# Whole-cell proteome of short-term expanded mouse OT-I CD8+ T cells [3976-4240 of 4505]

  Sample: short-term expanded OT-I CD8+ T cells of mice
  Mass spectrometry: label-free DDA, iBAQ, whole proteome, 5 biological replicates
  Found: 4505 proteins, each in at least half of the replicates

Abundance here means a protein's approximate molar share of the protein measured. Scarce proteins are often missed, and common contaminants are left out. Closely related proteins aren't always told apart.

Gene	Name	Abundance (ppm)	Found in
Nsmce4a	Non-structural maintenance of chromosomes element 4	2.6	3/5
Cntrl	Centriolin	2.6	5/5
Rin3	Ras and Rab interactor 3	2.6	5/5
Map2k7	Dual specificity mitogen-activated protein kinase kinase 7	2.6	4/5
Scyl3	Protein-associating with the carboxyl-terminal domain of ezrin	2.6	5/5
Ascc1	Activating signal cointegrator 1 complex subunit 1	2.6	4/5
Uap1	UDP-N-acetylhexosamine pyrophosphorylase	2.6	4/5
Tcf25	Ribosome quality control complex subunit TCF25	2.6	5/5
Ttyh3	Protein tweety homolog 3	2.6	4/5
Mios	GATOR2 complex protein MIOS	2.6	5/5
Osbpl5	Oxysterol-binding protein-related protein 5	2.5	5/5
Mapk9	Mitogen-activated protein kinase 9	2.5	4/5
Uba7	Ubiquitin-like modifier-activating enzyme 7	2.5	5/5
Cdyl2	Chromodomain Y-like protein 2	2.5	4/5
Os9	Protein OS-9	2.5	5/5
Cand2	Cullin-associated NEDD8-dissociated protein 2	2.5	5/5
Setd1a	Histone-lysine N-methyltransferase SETD1A	2.5	5/5
Cdk13	Cyclin-dependent kinase 13	2.5	5/5
Usp48	Ubiquitin carboxyl-terminal hydrolase 48	2.5	5/5
Atm	Serine-protein kinase ATM	2.5	5/5
Gtf2h4	General transcription factor IIH subunit 4	2.5	5/5
Dnajc21	DnaJ homolog subfamily C member 21	2.5	4/5
Polr1b	DNA-directed RNA polymerase I subunit RPA2	2.4	5/5
Clasp1	CLIP-associating protein 1	2.4	5/5
9930111J21Rik2	RIKEN cDNA 9930111J21 gene 2	2.4	5/5
Cd7	T-cell antigen CD7	2.4	5/5
Ttc38	Tetratricopeptide repeat protein 38	2.4	5/5
Atp6ap2	Renin receptor	2.4	5/5
Brd1	Bromodomain-containing protein 1	2.4	5/5
Trrap	Transformation/transcription domain-associated protein	2.4	5/5
Heatr5b	HEAT repeat-containing protein 5B	2.4	5/5
H6pd	GDH/6PGL endoplasmic bifunctional protein	2.4	5/5
Ppic	Peptidyl-prolyl cis-trans isomerase C	2.4	5/5
Nt5dc2	5'-nucleotidase domain containing 2	2.4	5/5
Dhx33	ATP-dependent RNA helicase DHX33	2.4	5/5
Ivns1abp	Influenza virus NS1A-binding protein homolog	2.4	4/5
Gbf1	Golgi-specific brefeldin A-resistance guanine nucleotide exchange factor 1	2.4	5/5
Ddb2	DNA damage-binding protein 2	2.4	5/5
Urb2	URB2 ribosome biogenesis 2 homolog (S. cerevisiae)	2.4	5/5
Exog	Nuclease EXOG, mitochondrial	2.4	5/5
Mipep	Mitochondrial intermediate peptidase	2.4	5/5
Trim30a	Tripartite motif-containing protein 30A	2.4	4/5
Strada	STE20-related kinase adapter protein alpha	2.4	4/5
Srgap2	SLIT-ROBO Rho GTPase-activating protein 2	2.3	5/5
Rock2	Rho-associated protein kinase 2	2.3	5/5
Tmem237	Transmembrane protein 237	2.3	4/5
Stx17	Syntaxin-17	2.3	3/5
Rpap1	RNA polymerase II-associated protein 1	2.3	5/5
Ddx19b	RNA helicase	2.3	3/5
R3hdm1	R3hdm1 protein	2.3	5/5
Lrba	Lipopolysaccharide-responsive and beige-like anchor protein	2.3	5/5
Q91V76	Ester hydrolase C11orf54 homolog	2.3	5/5
Daxx	Death domain-associated protein 6	2.3	4/5
Dffb	DNA fragmentation factor subunit beta	2.3	5/5
Zc3h13	Zinc finger CCCH domain-containing protein 13	2.3	5/5
Cdan1	Codanin-1	2.3	5/5
Klc3	Kinesin light chain 3	2.3	5/5
Thada	tRNA (32-2'-O)-methyltransferase regulator THADA	2.3	5/5
Dnaaf5	Dynein axonemal assembly factor 5	2.3	5/5
Krit1	Krev interaction trapped protein 1	2.3	5/5
Cog8	Conserved oligomeric Golgi complex subunit 8	2.3	5/5
Smg6	Telomerase-binding protein EST1A	2.3	5/5
Pfkfb3	6-phosphofructo-2-kinase/fructose-2, 6-biphosphatase 3 splice variant 1	2.3	5/5
Sla	Src-like-adapter	2.3	4/5
Pi4ka	Phosphatidylinositol 4-kinase alpha	2.3	5/5
Itpr3	Inositol 1,4,5-trisphosphate-gated calcium channel ITPR3	2.2	5/5
Trabd	TraB domain-containing protein	2.2	4/5
Rsbn1	Lysine-specific demethylase 9	2.2	5/5
Med1	Mediator of RNA polymerase II transcription subunit 1	2.2	5/5
Shroom2	Protein Shroom2	2.2	5/5
Dgke	Diacylglycerol kinase epsilon	2.2	5/5
Wdtc1	WD and tetratricopeptide repeats protein 1	2.2	5/5
Gclc	Glutamate--cysteine ligase catalytic subunit	2.2	5/5
Gramd4	GRAM domain-containing protein 4	2.2	5/5
Odf2	Outer dense fiber protein 2	2.2	5/5
Ccny	Cyclin-Y	2.2	3/5
Crtc2	CREB-regulated transcription coactivator 2	2.2	5/5
Men1	Menin	2.2	5/5
Pcyox1l	Prenylcysteine oxidase 1-like	2.2	5/5
Tarbp1	tRNA (guanosine(18)-2'-O)-methyltransferase TARBP1	2.2	5/5
Med24	Mediator of RNA polymerase II transcription subunit 24	2.2	5/5
Rpusd2	Pseudouridylate synthase RPUSD2	2.2	5/5
Clptm1l	Lipid scramblase CLPTM1L	2.2	4/5
Gtpbp8	GTP-binding protein 8	2.2	5/5
Rbck1	RanBP-type and C3HC4-type zinc finger-containing protein 1	2.2	5/5
Cog1	Conserved oligomeric Golgi complex subunit 1	2.2	5/5
Cdk12	Cyclin-dependent kinase 12	2.2	5/5
Cd1d1/Cd1d2	Antigen-presenting glycoprotein CD1d1	2.2	5/5
Cit	Citron Rho-interacting kinase	2.2	5/5
Iqcb1	IQ calmodulin-binding motif-containing protein 1	2.2	4/5
Taf5	Transcription initiation factor TFIID subunit 5	2.2	5/5
Sfxn2	Sideroflexin-2	2.2	5/5
Rps6ka5	Ribosomal protein S6 kinase alpha-5	2.1	5/5
Mtmr3	Phosphatidylinositol-3,5-bisphosphate 3-phosphatase MTMR3	2.1	5/5
Sntb1	Beta-1-syntrophin	2.1	5/5
Tinf2	TERF1-interacting nuclear factor 2	2.1	4/5
Kdm3a	Lysine-specific demethylase 3A	2.1	5/5
Aebp2	Zinc finger protein AEBP2	2.1	5/5
Ppip5k2	Inositol hexakisphosphate and diphosphoinositol-pentakisphosphate kinase 2	2.1	5/5
Topbp1	DNA topoisomerase 2-binding protein 1	2.1	5/5
Idnk	Probable gluconokinase	2.1	4/5
Fas	Tumor necrosis factor receptor superfamily member 6	2.1	3/5
Tyw1	S-adenosyl-L-methionine-dependent tRNA 4-demethylwyosine synthase TYW1	2.1	4/5
Traf6	TNF receptor-associated factor 6	2.1	4/5
Tdrd3	Tudor domain-containing protein 3	2.1	5/5
Adcy7	Adenylate cyclase type 7	2.1	5/5
Hdac8	Histone deacetylase 8	2.1	4/5
Itga6	Integrin alpha-6	2.1	5/5
Txndc15	Thioredoxin domain-containing protein 15	2.1	4/5
Med15	Mediator of RNA polymerase II transcription subunit 15	2.1	5/5
Sqle	Squalene monooxygenase	2.1	3/5
Dapp1	Dual adapter for phosphotyrosine and 3-phosphotyrosine and 3-phosphoinositide	2	5/5
Gle1	mRNA export factor GLE1	2	5/5
Itgae	Integrin alpha-E	2	5/5
Mideas	Mitotic deacetylase associated SANT domain protein	2	5/5
Acad8	Isobutyryl-CoA dehydrogenase, mitochondrial	2	5/5
Sh2d3c	SH2 domain-containing protein 3C	2	5/5
Fads1	Acyl-CoA (8-3)-desaturase	2	4/5
Stag1	Cohesin subunit SA-1	2	5/5
Vipas39	Spermatogenesis-defective protein 39 homolog	2	4/5
Mbd1	Methyl-CpG-binding domain protein 1	2	5/5
Trim34a/Trim34b	E3 ubiquitin-protein ligase TRIM34A	2	4/5
Pank3/Pank2	Pantothenate kinase 3	2	5/5
Exoc4	Exocyst complex component 4	2	5/5
Smpd1	Sphingomyelin phosphodiesterase	2	5/5
Nfrkb	Nuclear factor related to kappa-B-binding protein	2	5/5
Commd8	COMM domain-containing protein 8	2	3/5
Ehmt1	Histone-lysine N-methyltransferase EHMT1	2	5/5
Katna1	Katanin p60 ATPase-containing subunit A1	2	5/5
Sesn3	Sestrin-3	2	5/5
Stxbp5	Syntaxin-binding protein 5	2	5/5
Taf5l	TAF5-like RNA polymerase II p300/CBP-associated factor-associated factor 65 kDa subunit 5L	2	4/5
Aar2	Protein AAR2 homolog	1.9	4/5
Cdc27	Cell division cycle protein 27 homolog	1.9	5/5
Rad51c	DNA repair protein RAD51 homolog 3	1.9	4/5
Ttpal	Alpha-tocopherol transfer protein-like	1.9	5/5
Brd9	Bromodomain-containing protein 9	1.9	5/5
Znf800	Zinc finger protein 800	1.9	5/5
Cyb5r4	Cytochrome b5 reductase 4	1.9	5/5
Rb1	Retinoblastoma-associated protein	1.9	5/5
Cep170	Centrosomal protein of 170 kDa	1.9	4/5
Naga	Alpha-N-acetylgalactosaminidase	1.9	5/5
Znf131	Zinc finger protein 131	1.9	5/5
Foxk2	Forkhead box protein K2	1.9	4/5
Tgfbr2	TGF-beta receptor type-2	1.9	5/5
Rufy1	RUN and FYVE domain-containing protein 1	1.9	5/5
Sun1	SUN domain-containing protein 1	1.9	5/5
Tut7	Terminal uridylyltransferase 7	1.9	5/5
Stambpl1	AMSH-like protease	1.9	5/5
Limk2	LIM domain kinase 2	1.9	5/5
Pvr	Cd155	1.9	4/5
Stx16	Syntaxin-16	1.9	4/5
Eif4g3	Eukaryotic translation initiation factor 4 gamma 3	1.9	5/5
Cdk7	Cyclin-dependent kinase 7	1.9	3/5
Exoc6	Exocyst complex component 6	1.8	5/5
Virma	Protein virilizer homolog	1.8	5/5
Tor1aip2	Torsin-1A-interacting protein 2	1.8	5/5
Rrp36	rRNA biogenesis protein RRP36	1.8	5/5
Atxn3	Ataxin-3	1.8	5/5
Uri1	Unconventional prefoldin RPB5 interactor	1.8	4/5
Tha1	L-threonine aldolase	1.8	4/5
Gpn1	GPN-loop GTPase 1	1.8	4/5
Med22	Mediator of RNA polymerase II transcription subunit 22	1.8	3/5
Mkln1	Muskelin	1.8	5/5
Taf1	Transcription initiation factor TFIID subunit 1	1.8	5/5
Prc1	Protein regulator of cytokinesis 1	1.8	5/5
Fbxo28	F-box only protein 28	1.8	5/5
Rnasel	2-5A-dependent ribonuclease	1.8	4/5
Smarca2	SWI/SNF-related matrix-associated actin-dependent regulator of chromatin subfamily A member 2	1.8	5/5
Urb1	Nucleolar pre-ribosomal-associated protein 1	1.8	5/5
Sik3	Serine/threonine-protein kinase SIK3	1.8	5/5
Cog4	Conserved oligomeric Golgi complex subunit 4	1.8	5/5
C2cd5	C2 domain-containing protein 5	1.8	5/5
Pip5k1a	Phosphatidylinositol 4-phosphate 5-kinase type-1 alpha	1.8	3/5
1810009N02Rik	Uncharacterized protein	1.8	4/5
Gdi1	Rab GDP dissociation inhibitor alpha	1.8	5/5
Msl1	Male-specific lethal 1 homolog	1.8	5/5
Gtf3c4	General transcription factor 3C polypeptide 4	1.8	5/5
Acad11	Acyl-CoA dehydrogenase family member 11	1.8	5/5
Actr8	Actin-related protein 8	1.8	5/5
Lrrc8a	Volume-regulated anion channel subunit LRRC8A	1.8	5/5
Nsrp1	Nuclear speckle splicing regulatory protein 1	1.8	5/5
Mtor	Serine/threonine-protein kinase mTOR	1.8	5/5
Ncoa2	Nuclear receptor coactivator 2	1.7	5/5
Mon2	Protein MON2 homolog	1.7	5/5
Vps39	Vam6/Vps39-like protein	1.7	5/5
Anapc2	Anaphase-promoting complex subunit 2	1.7	4/5
Dennd4a	DENN domain containing 4A	1.7	5/5
Msh3	DNA mismatch repair protein Msh3	1.7	5/5
Znfx1	NFX1-type zinc finger-containing protein 1	1.7	5/5
Fech	Ferrochelatase, mitochondrial	1.7	4/5
Pdpr	Pyruvate dehydrogenase phosphatase regulatory subunit, mitochondrial	1.7	5/5
Med14	Mediator of RNA polymerase II transcription subunit 14	1.7	5/5
Gaa	Lysosomal alpha-glucosidase	1.7	4/5
Nisch	Nischarin	1.7	5/5
Sphk2	Sphingosine kinase 2	1.7	5/5
Zc3h7a	C3H1-type domain-containing protein	1.7	5/5
Pex3	Peroxisomal biogenesis factor 3	1.7	4/5
Ubxn6	UBX domain-containing protein 6	1.7	5/5
Lsm11	U7 snRNA-associated Sm-like protein LSm11	1.7	5/5
Abhd14b	Putative protein-lysine deacylase ABHD14B	1.7	4/5
Sec24a	Protein transport protein Sec24A	1.7	5/5
Erlin1	Erlin-1	1.7	4/5
Slmap	Sarcolemmal membrane-associated protein	1.7	5/5
Gemin4	Gem (Nuclear organelle) associated protein 4	1.7	5/5
Trappc12	Trafficking protein particle complex subunit 12	1.7	4/5
Itch	E3 ubiquitin-protein ligase Itchy	1.7	5/5
Ankzf1	tRNA endonuclease ANKZF1	1.7	4/5
Tars3	Threonine--tRNA ligase 2, cytoplasmic	1.7	5/5
Ciao3	Cytosolic iron-sulfur assembly component 3	1.7	4/5
Ankrd52	Serine/threonine-protein phosphatase 6 regulatory ankyrin repeat subunit C	1.6	5/5
Znf598	E3 ubiquitin-protein ligase ZNF598	1.6	5/5
Tank	TRAF family member-associated NF-kappa-B activator	1.6	3/5
Xdh	Xanthine dehydrogenase/oxidase	1.6	5/5
Ercc3	General transcription and DNA repair factor IIH helicase/translocase subunit XPB	1.6	5/5
Arid5a	AT-rich interactive domain-containing protein 5A	1.6	5/5
Dis3l2	DIS3-like exonuclease 2	1.6	5/5
Auh	Methylglutaconyl-CoA hydratase, mitochondrial	1.6	5/5
Synj1	Synaptojanin-1	1.6	5/5
Trim32	E3 ubiquitin-protein ligase TRIM32	1.6	5/5
Polr1a	DNA-directed RNA polymerase I subunit RPA1	1.6	5/5
Atad2b	ATPase family, AAA domain containing 2B	1.6	5/5
Brd8	Bromodomain-containing protein 8	1.6	4/5
Htt	Huntingtin	1.6	5/5
Gpr89	Golgi pH regulator	1.6	5/5
Haus3	HAUS augmin-like complex subunit 3	1.6	4/5
Marf1	Meiosis regulator and mRNA stability factor 1	1.6	5/5
Mars2	Methionine--tRNA ligase, mitochondrial	1.6	5/5
Synrg	Synergin gamma	1.6	5/5
Sec16a	Protein transport protein Sec16A	1.6	5/5
Eef2k	Eukaryotic elongation factor 2 kinase	1.6	5/5
Engase	Cytosolic endo-beta-N-acetylglucosaminidase	1.5	4/5
Spast	Spastin	1.5	4/5
Kifc1	Kinesin-like protein KIFC1	1.5	5/5
Iap	IgE-binding protein	1.5	4/5
Neil1	Endonuclease 8-like 1	1.5	5/5
Dph1	2-(3-amino-3-carboxypropyl)histidine synthase subunit 1	1.5	4/5
Gpat4	Glycerol-3-phosphate acyltransferase 4	1.5	4/5
Cyld	Ubiquitin carboxyl-terminal hydrolase CYLD	1.5	5/5
Sil1	Nucleotide exchange factor SIL1	1.5	4/5
Atp6v0a2	V-type proton ATPase 116 kDa subunit a 2	1.5	5/5
Serhl	Serine hydrolase-like protein	1.5	4/5
Dhx58	ATP-dependent RNA helicase DHX58	1.5	5/5
Mfge8	Lactadherin	1.5	3/5
Polr3c	DNA-directed RNA polymerase III subunit RPC3	1.4	5/5
Traf2	TNF receptor-associated factor 2	1.4	4/5
Mtmr9	Myotubularin-related protein 9	1.4	4/5
Cenpt	Centromere protein T	1.4	5/5
Phf10	PHD finger protein 10	1.4	5/5
Cep85	Centrosomal protein of 85 kDa	1.4	5/5
Poglut2	Protein O-glucosyltransferase 2	1.4	4/5
Kdm5a	Lysine-specific demethylase 5A	1.4	5/5
Dnah6	Dynein, axonemal, heavy chain 6	1.4	5/5
Asb6	Ankyrin repeat and SOCS box protein 6	1.4	5/5
Tsen2	tRNA-splicing endonuclease subunit Sen2	1.4	5/5
Tsen54	tRNA-splicing endonuclease subunit Sen54	1.4	4/5
Gcc2	GRIP and coiled-coil domain-containing protein 2	1.4	5/5
Dicer1	Endoribonuclease Dicer	1.4	5/5
Arfgef2	Brefeldin A-inhibited guanine nucleotide-exchange protein 2	1.4	5/5
Scaf4	SR-related and CTD-associated factor 4	1.4	5/5
Asap1	Arf-GAP with SH3 domain, ANK repeat and PH domain-containing protein 1	1.4	5/5
Oxnad1	Oxidoreductase NAD-binding domain-containing protein 1	1.4	5/5
Osbpl10/Osbpl11	Oxysterol-binding protein-related protein 10	1.4	5/5
Nbas	Neuroblastoma amplified sequence	1.4	5/5
Stx11	Syntaxin-11	1.4	3/5